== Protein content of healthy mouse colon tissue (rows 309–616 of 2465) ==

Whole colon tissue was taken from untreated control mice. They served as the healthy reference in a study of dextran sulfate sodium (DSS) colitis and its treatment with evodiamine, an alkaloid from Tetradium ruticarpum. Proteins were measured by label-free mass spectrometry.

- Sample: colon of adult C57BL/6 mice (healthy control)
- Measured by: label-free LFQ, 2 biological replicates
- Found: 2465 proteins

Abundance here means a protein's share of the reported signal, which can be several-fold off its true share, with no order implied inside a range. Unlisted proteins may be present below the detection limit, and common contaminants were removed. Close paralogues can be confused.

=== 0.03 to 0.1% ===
Gene	Accession	Name
Acadl	P51174	Long-chain specific acyl-CoA dehydrogenase, mitochondrial
Aco1	P28271	Cytoplasmic aconitate hydratase
Acsf2	Q8VCW8	Medium-chain acyl-CoA ligase ACSF2, mitochondrial
Actr2	P61161	Actin-related protein 2
Adk	P55264	Adenosine kinase
Akr1a1	Q9JII6	Aldo-keto reductase family 1 member A1
Akr1c13	Q8VC28	Aldo-keto reductase family 1 member C13
Aldh1a1	P24549	Aldehyde dehydrogenase 1A1
Anp32a	O35381	Acidic leucine-rich nuclear phosphoprotein 32 family member A
Anxa3	O35639	Annexin A3
Anxa7	Q07076	Annexin A7
Ap2b1	Q9DBG3	AP-2 complex subunit beta
Apoa1	Q00623	Apolipoprotein A-I
Arcn1	Q5XJY5	Coatomer subunit delta
Arf5	P84084	ADP-ribosylation factor 5
Arhgdia	Q99PT1	Rho GDP-dissociation inhibitor 1
Arpc1b	Q9WV32	Actin-related protein 2/3 complex subunit 1B
Arpc2	Q9CVB6	Actin-related protein 2/3 complex subunit 2
Arpc4	P59999	Actin-related protein 2/3 complex subunit 4
Arpc5	Q9CPW4	Actin-related protein 2/3 complex subunit 5
Aspn	Q99MQ4	Asporin
Ass1	P16460	Argininosuccinate synthase
Atic	Q9CWJ9	Bifunctional purine biosynthesis protein ATIC
Atp2a3	Q64518	Sarcoplasmic/endoplasmic reticulum calcium ATPase 3
Atp5f1d	Q9D3D9	ATP synthase F(1) complex subunit delta, mitochondrial
Bdh1	Q80XN0	D-beta-hydroxybutyrate dehydrogenase, mitochondrial
Bgn	P28653	Biglycan
Cand1	Q6ZQ38	Cullin-associated NEDD8-dissociated protein 1
Capza2	P47754	F-actin-capping protein subunit alpha-2
Cct3	P80318	T-complex protein 1 subunit gamma
Cct5	P80316	T-complex protein 1 subunit epsilon
Cct6a	P80317	T-complex protein 1 subunit zeta
Cct7	P80313	T-complex protein 1 subunit eta
Ckap4	Q8BMK4	Cytoskeleton-associated protein 4
Clic1	Q9Z1Q5	Chloride intracellular channel protein 1
Col1a1	P11087	Collagen alpha-1(I) chain
Copb1	Q9JIF7	Coatomer subunit beta
Copg1	Q9QZE5	Coatomer subunit gamma-1
Cox6c	Q9CPQ1	Cytochrome c oxidase subunit 6C
Crip1	P63254	Cysteine-rich protein 1
Ctnnb1	Q02248	Catenin beta-1
Ctnnd1	P30999	Catenin delta-1
Cyb5r3	Q9DCN2	NADH-cytochrome b5 reductase 3
Cyc1	Q9D0M3	Cytochrome c1, heme protein, mitochondrial
Cycs	P62897	Cytochrome c, somatic
Dars1	Q922B2	Aspartate--tRNA ligase, cytoplasmic
Ddx39b	Q9Z1N5	Spliceosome RNA helicase Ddx39b
Ddx3x/D1Pas1	Q62167	ATP-dependent RNA helicase DDX3X
Dhx9	O70133	ATP-dependent RNA helicase A
Dld	O08749	Dihydrolipoyl dehydrogenase, mitochondrial
Dsp	E9Q557	Desmoplakin
Echs1	Q8BH95	Enoyl-CoA hydratase, mitochondrial
Eef1b	O70251	Elongation factor 1-beta
Eef1d	P57776	Elongation factor 1-delta
Ehd4	Q9EQP2	EH domain-containing protein 4
Eif3a	P23116	Eukaryotic translation initiation factor 3 subunit A
Eppk1	Q8R0W0	Epiplakin
Eprs1	Q8CGC7	Bifunctional glutamate/proline--tRNA ligase
Esd	Q9R0P3	S-formylglutathione hydrolase
Fam3d	P97805	Protein FAM3D
Fermt2	Q8CIB5	Fermitin family homolog 2
Fh	P97807	Fumarate hydratase, mitochondrial
Fkbp4	P30416	Peptidyl-prolyl cis-trans isomerase FKBP4
Gale	Q8R059	UDP-glucose 4-epimerase
Glo1	Q9CPU0	Lactoylglutathione lyase
Gnai2	P08752	Guanine nucleotide-binding protein G(i) subunit alpha-2
Gnb1	P62874	Guanine nucleotide-binding protein G(I)/G(S)/G(T) subunit beta-1
Golm1	Q91XA2	Golgi membrane protein 1
Gpa33	Q9JKA5	Cell surface A33 antigen
Gsdmc2/Gsdmc3	Q2KHK6	Gasdermin-C2
H2-D1/H2-L	P01899	H-2 class I histocompatibility antigen, D-B alpha chain
Hadh	Q61425	Hydroxyacyl-coenzyme A dehydrogenase, mitochondrial
Hint1	P70349	Adenosine 5'-monophosphoramidase HINT1
Hmgb2	P30681	High mobility group protein B2
Hnrnpa0	Q9CX86	Heterogeneous nuclear ribonucleoprotein A0
Hnrnpab	Q99020	Heterogeneous nuclear ribonucleoprotein A/B
Hnrnpc	Q9Z204	Heterogeneous nuclear ribonucleoproteins C1/C2
Hnrnpf	Q9Z2X1	Heterogeneous nuclear ribonucleoprotein F
Hnrnpl	Q8R081	Heterogeneous nuclear ribonucleoprotein L
Hnrnpm	Q9D0E1	Heterogeneous nuclear ribonucleoprotein M
Hspa4	Q61316	Heat shock 70 kDa protein 4
Hyou1	Q9JKR6	Hypoxia up-regulated protein 1
Ilk	O55222	Scaffold protein ILK
Iqgap2	Q3UQ44	Ras GTPase-activating-like protein IQGAP2
Itga1	Q3V3R4	Integrin alpha-1
Jup	Q02257	Junction plakoglobin
Klk1	P15947	Kallikrein-1
Krt7	Q9DCV7	Keratin, type II cytoskeletal 7
Lta4h	P24527	Leukotriene A-4 hydrolase
Macroh2a1	Q9QZQ8	Core histone macro-H2A.1
Mapk3	Q63844	Mitogen-activated protein kinase 3
Mtco2	P00405	Cytochrome c oxidase subunit 2
Mthfd1	Q922D8	C-1-tetrahydrofolate synthase, cytoplasmic
Myl12b	Q3THE2	Myosin regulatory light chain 12B
Myo1a	O88329	Unconventional myosin-Ia
Myo1c	Q9WTI7	Unconventional myosin-Ic
Myo1d	Q5SYD0	Unconventional myosin-Id
Myo6	Q64331	Unconventional myosin-VI
Ndufa4	Q62425	Cytochrome c oxidase subunit NDUFA4
Ndufb10	Q9DCS9	NADH dehydrogenase [ubiquinone] 1 beta subcomplex subunit 10
Ndufs1	Q91VD9	NADH-ubiquinone oxidoreductase 75 kDa subunit, mitochondrial
Nid1	P10493	Nidogen-1
Nmes1	Q810Q5	Normal mucosa of esophagus-specific gene 1 protein
Npm1	Q61937	Nucleophosmin
Nucb1	Q02819	Nucleobindin-1
Pa2g4	P50580	Proliferation-associated protein 2G4
Palld	K0BWC3	Palladin
Park7	Q99LX0	Parkinson disease protein 7 homolog
Pdcd6ip	Q9WU78	Programmed cell death 6-interacting protein
Pdha1	P35486	Pyruvate dehydrogenase E1 component subunit alpha, somatic form, mitochondrial
Pdia2	D3Z6P0	Protein disulfide-isomerase A2
Pdlim1	O70400	PDZ and LIM domain protein 1
Pfkp	Q9WUA3	ATP-dependent 6-phosphofructokinase, platelet type
Pgm1	Q9D0F9	Phosphoglucomutase-1
Phb1	P67778	Prohibitin 1
Pitrm1	Q8K411	Presequence protease, mitochondrial
Pls1	Q3V0K9	Plastin-1
Pnp	P23492	Purine nucleoside phosphorylase
Ppp1r12a	Q9DBR7	Protein phosphatase 1 regulatory subunit 12A
Prdx4	O08807	Peroxiredoxin-4
Prdx5	P99029	Peroxiredoxin-5, mitochondrial
Prkcsh	O08795	Glucosidase 2 subunit beta
Psma1	Q9R1P4	Proteasome subunit alpha type-1
Psma3	O70435	Proteasome subunit alpha type-3
Psmb1	O09061	Proteasome subunit beta type-1
Ptbp1	P17225	Polypyrimidine tract-binding protein 1
Rab2a/Rab2b	P53994	Ras-related protein Rab-2A
Rab6a/Rab6b	P35279	Ras-related protein Rab-6A
Rab7a	P51150	Ras-related protein Rab-7a
Rac1/Rac3	P63001	Ras-related C3 botulinum toxin substrate 1
Rap1b	Q99JI6	Ras-related protein Rap-1b
Reep5	Q60870	Receptor expression-enhancing protein 5
Rhoa	Q9QUI0	Transforming protein RhoA
Rhobtb1	Q9DAK3	Rho-related BTB domain-containing protein 1
Rnh1	Q91VI7	Ribonuclease inhibitor
Rpl10/Rpl10l	Q6ZWV3	Large ribosomal subunit protein uL16
Rpl12	P35979	Large ribosomal subunit protein uL11
Rpl13a	P19253	Large ribosomal subunit protein uL13
Rpl15	Q9CZM2	Large ribosomal subunit protein eL15
Rpl21	O09167	Large ribosomal subunit protein eL21
Rpl23	P62830	Large ribosomal subunit protein uL14
Rpl23a	P62751	Large ribosomal subunit protein uL23
Rpl24	Q8BP67	Large ribosomal subunit protein eL24
Rpl26	P61255	Large ribosomal subunit protein uL24
Rpl27a	P14115	Large ribosomal subunit protein uL15
Rpl30	P62889	Large ribosomal subunit protein eL30
Rpl32	P62911	Large ribosomal subunit protein eL32
Rpl34	Q9D1R9	Large ribosomal subunit protein eL34
Rpl5	P47962	Large ribosomal subunit protein uL18
Rpl9	P51410	Large ribosomal subunit protein uL6
Rpn2	Q9DBG6	Dolichyl-diphosphooligosaccharide--protein glycosyltransferase subunit 2
Rps13	P62301	Small ribosomal subunit protein uS15
Rps14	P62264	Small ribosomal subunit protein uS11
Rps17	P63276	Small ribosomal subunit protein eS17
Rps20	P60867	Small ribosomal subunit protein uS10
Rps23	P62267	Small ribosomal subunit protein uS12
Rps25	P62852	Small ribosomal subunit protein eS25
Rps26	P62855	Small ribosomal subunit protein eS26
Rps6	P62754	Small ribosomal subunit protein eS6
Rps7	P62082	Small ribosomal subunit protein eS7
S100a10	P08207	Protein S100-A10
Sdhb	Q9CQA3	Succinate dehydrogenase [ubiquinone] iron-sulfur subunit, mitochondrial
Sec31a	Q3UPL0	Protein transport protein Sec31A
Sec61a1/Sec61a2	P61620	Protein transport protein Sec61 subunit alpha isoform 1
Serbp1	Q9CY58	SERPINE1 mRNA-binding protein 1
Serpina1d	Q00897	Alpha-1-antitrypsin 1-4
Serpina3k	P07759	Serine protease inhibitor A3K
Serpinb6	Q60854	Serpin B6
Serpinh1	P19324	Serpin H1
Sh3bgrl3	Q91VW3	SH3 domain-binding glutamic acid-rich-like protein 3
Slc12a2	P55012	Solute carrier family 12 member 2
Slc25a24	Q8BMD8	Mitochondrial adenyl nucleotide antiporter SLC25A24
Slc25a4	P48962	ADP/ATP translocase 1
Slmap	Q3URD3	Sarcolemmal membrane-associated protein
Sod1	P08228	Superoxide dismutase [Cu-Zn]
Sorbs1	Q62417	Sorbin and SH3 domain-containing protein 1
Spr	Q64105	Sepiapterin reductase
Sri	Q6P069	Sorcin
Ssr4	Q62186	Translocon-associated protein subunit delta
Stt3a	P46978	Dolichyl-diphosphooligosaccharide--protein glycosyltransferase subunit STT3A
Suclg1	Q9WUM5	Succinate--CoA ligase [ADP/GDP-forming] subunit alpha, mitochondrial
Syncrip	Q7TMK9	Heterogeneous nuclear ribonucleoprotein Q
Synpo2	Q91YE8	Synaptopodin-2
Tcp1	P11983	T-complex protein 1 subunit alpha
Tgfbi	P82198	Transforming growth factor-beta-induced protein ig-h3
Tmed10	Q9D1D4	Transmembrane emp24 domain-containing protein 10
Tmsb4x	P20065	Thymosin beta-4
Tpd52	Q62393	Tumor protein D52
Tpt1	P63028	Translationally-controlled tumor protein
Tubb5	P99024	Tubulin beta-5 chain
Tufm	Q8BFR5	Elongation factor Tu, mitochondrial
Ube2n	P61089	Ubiquitin-conjugating enzyme E2 N
Ugdh	O70475	UDP-glucose 6-dehydrogenase
Uggt1	Q6P5E4	UDP-glucose:glycoprotein glucosyltransferase 1
Ugp2	Q91ZJ5	UTP--glucose-1-phosphate uridylyltransferase
Ugt1a7	Q6ZQM8	UDP-glucuronosyltransferase 1A7
Uqcr10	Q8R1I1	Cytochrome b-c1 complex subunit 9
Uqcrb	Q9D855	Cytochrome b-c1 complex subunit 7
Uqcrq	Q9CQ69	Cytochrome b-c1 complex subunit 8
Vars1	Q9Z1Q9	Valine--tRNA ligase
Vdac3	Q60931	Non-selective voltage-gated ion channel VDAC3
Wars1	P32921	Tryptophan--tRNA ligase, cytoplasmic
Ywhab	Q9CQV8	14-3-3 protein beta/alpha
Ywhag	P61982	14-3-3 protein gamma
Ywhah	P68510	14-3-3 protein eta
Ywhaq	P68254	14-3-3 protein theta
Zg16	Q8K0C5	Zymogen granule membrane protein 16

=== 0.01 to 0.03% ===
Symbol	Protein id	Protein
Abhd14b	Q8VCR7	Putative protein-lysine deacylase ABHD14B
Acadm	P45952	Medium-chain specific acyl-CoA dehydrogenase, mitochondrial
Acadvl	P50544	Very long-chain specific acyl-CoA dehydrogenase, mitochondrial
Adh5	P28474	Alcohol dehydrogenase class-3
Aifm1	Q9Z0X1	Apoptosis-inducing factor 1, mitochondrial
Ak2	Q9WTP6	Adenylate kinase 2, mitochondrial
Arf4	P61750	ADP-ribosylation factor 4
Arhgap1	Q5FWK3	Rho GTPase-activating protein 1
Atp2b4	Q6Q477	Plasma membrane calcium-transporting ATPase 4
Atp5me	Q06185	ATP synthase F(0) complex subunit e, mitochondrial
Atp5mg	Q9CPQ8	ATP synthase F(0) complex subunit g, mitochondrial
B2m	P01887	Beta-2-microglobulin
Bcap31	Q61335	B-cell receptor-associated protein 31
Bpnt1	Q9Z0S1	3'(2'),5'-bisphosphate nucleotidase 1
Bsg	P18572	Basigin
C1qbp	O35658	Complement component 1 Q subcomponent-binding protein, mitochondrial
Capn2	O08529	Calpain-2 catalytic subunit
Cdc42	P60766	Cell division control protein 42 homolog
Chchd3	Q9CRB9	MICOS complex subunit Mic19
Ckm	P07310	Creatine kinase M-type
Cmas	Q99KK2	N-acylneuraminate cytidylyltransferase
Coro1a	O89053	Coronin-1A
Coro1b	Q9WUM3	Coronin-1B
Cox5b	P19536	Cytochrome c oxidase subunit 5B, mitochondrial
Cyb5a	P56395	Cytochrome b5
Ddx1	Q91VR5	ATP-dependent RNA helicase DDX1
Dlat	Q8BMF4	Dihydrolipoyllysine-residue acetyltransferase component of pyruvate dehydrogenase complex, mitochondrial
Dnm2	P39054	Dynamin-2
Eif2s3x	Q9Z0N1	Eukaryotic translation initiation factor 2 subunit 3, X-linked
Eif3b	Q8JZQ9	Eukaryotic translation initiation factor 3 subunit B
Fabp4	P04117	Fatty acid-binding protein, adipocyte
Fbp2	P70695	Fructose-1,6-bisphosphatase isozyme 2
Fdps	Q920E5	Farnesyl pyrophosphate synthase
Galnt7	Q80VA0	N-acetylgalactosaminyltransferase 7
Gpx2	Q9JHC0	Glutathione peroxidase 2
Gsr	P47791	Glutathione reductase, mitochondrial
H1-1	P43275	Histone H1.1
H2az2/H2az1	Q3THW5	Histone H2A.V
Hnrnpa1	P49312	Heterogeneous nuclear ribonucleoprotein A1
Hpx	Q91X72	Hemopexin
Hsd11b2	P51661	11-beta-hydroxysteroid dehydrogenase type 2
Hsd17b10	O08756	3-hydroxyacyl-CoA dehydrogenase type-2
Idh3b	Q91VA7	Isocitrate dehydrogenase
Kars1	Q99MN1	Lysine--tRNA ligase
Khsrp	Q3U0V1	Far upstream element-binding protein 2
Kif5b	Q61768	Kinesin-1 heavy chain
Lamb1	P02469	Laminin subunit beta-1
Lap3	Q9CPY7	Cytosol aminopeptidase
Lasp1	Q61792	LIM and SH3 domain protein 1
Ldhb	P16125	L-lactate dehydrogenase B chain
Lima1	Q9ERG0	LIM domain and actin-binding protein 1
Lmnb2	P21619	Lamin-B2
Mtch2	Q791V5	Mitochondrial carrier homolog 2
Naca	Q60817	Nascent polypeptide-associated complex subunit alpha
Nars1	Q8BP47	Asparagine--tRNA ligase, cytoplasmic
Ndufa10	Q99LC3	NADH dehydrogenase [ubiquinone] 1 alpha subcomplex subunit 10, mitochondrial
Ndufa2	Q9CQ75	NADH dehydrogenase [ubiquinone] 1 alpha subcomplex subunit 2
Ndufs2	Q91WD5	NADH dehydrogenase [ubiquinone] iron-sulfur protein 2, mitochondrial
Ndufv1	Q91YT0	NADH dehydrogenase [ubiquinone] flavoprotein 1, mitochondrial
Nono	Q99K48	Non-POU domain-containing octamer-binding protein
Ogn	Q62000	Mimecan
Parva	Q9EPC1	Alpha-parvin
Pdia5	Q921X9	Protein disulfide-isomerase A5
Pfkl	P12382	ATP-dependent 6-phosphofructokinase, liver type
Pmm2	Q9Z2M7	Phosphomannomutase 2
Ppp2ca	P63330	Serine/threonine-protein phosphatase 2A catalytic subunit alpha isoform
Prelp	Q9JK53	Prolargin
Prph	P15331	Peripherin
Psma4	Q9R1P0	Proteasome subunit alpha type-4
Psma6	Q9QUM9	Proteasome subunit alpha type-6
Psma7/Psma8	Q9Z2U0	Proteasome subunit alpha type-7
Psmd2	Q8VDM4	26S proteasome non-ATPase regulatory subunit 2
Psme2	P97372	Proteasome activator complex subunit 2
Ptges3	Q9R0Q7	Prostaglandin E synthase 3
Ptma	P26350	Prothymosin alpha
Rab14	Q91V41	Ras-related protein Rab-14
Rab5c	P35278	Ras-related protein Rab-5C
Rars1	Q9D0I9	Arginine--tRNA ligase, cytoplasmic
Rpl19	P84099	Large ribosomal subunit protein eL19
Rpl31	P62900	Large ribosomal subunit protein eL31
Rpl36	P47964	Large ribosomal subunit protein eL36
Rpl38	Q9JJI8	Large ribosomal subunit protein eL38
Rps27	Q6ZWU9	Small ribosomal subunit protein eS27
Rps6ka3	P18654	Ribosomal protein S6 kinase alpha-3
Rras	P10833	Ras-related protein R-Ras
Sars1	P26638	Serine--tRNA ligase, cytoplasmic
Sec61b	Q9CQS8	Protein transport protein Sec61 subunit beta
Septin7	O55131	Septin-7
Siae	P70665	Sialate O-acetylesterase
Spcs2	Q9CYN2	Signal peptidase complex subunit 2
Srsf1	Q6PDM2	Serine/arginine-rich splicing factor 1
Srsf2	Q62093	Serine/arginine-rich splicing factor 2
Srsf7	Q8BL97	Serine/arginine-rich splicing factor 7
Sucla2	Q9Z2I9	Succinate--CoA ligase [ADP-forming] subunit beta, mitochondrial
Tardbp	Q921F2	TAR DNA-binding protein 43
Tars1	Q9D0R2	Threonine--tRNA ligase 1, cytoplasmic
Tmpo	Q61029	Lamina-associated polypeptide 2, isoforms beta/delta/epsilon/gamma
Tst	P52196	Thiosulfate sulfurtransferase
Twf1	Q91YR1	Twinfilin-1
Vat1	Q62465	Synaptic vesicle membrane protein VAT-1 homolog
Vps35	Q9EQH3	Vacuolar protein sorting-associated protein 35